== tftc-1, Transcription Factor ThreeC subunit (GTF3C homolog) in Caenorhabditis elegans ==

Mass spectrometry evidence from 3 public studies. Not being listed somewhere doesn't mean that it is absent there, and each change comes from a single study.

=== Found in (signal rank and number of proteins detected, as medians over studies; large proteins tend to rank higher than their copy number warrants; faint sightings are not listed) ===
young adult — rank 2700 of 5400 (1 study)
whole animal — rank 4000 of 6000 (1 study)

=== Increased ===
day 6 vs day 0, wild type — insoluble protein aggregates from Caenorhabditis elegans — 2.8-fold (n=3)